## GDE1, Glycerophosphodiester phosphodiesterase 1, Bos taurus

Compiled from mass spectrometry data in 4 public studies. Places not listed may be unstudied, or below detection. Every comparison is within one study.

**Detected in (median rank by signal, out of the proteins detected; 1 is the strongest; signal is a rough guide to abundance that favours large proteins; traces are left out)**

* sperm	no. 510 of 2100 (2 studies, 430 to 590)
* blastocyst	no. 1600 of 2300 (1 study)
* granulosa cells	no. 2300 of 4100 (1 study)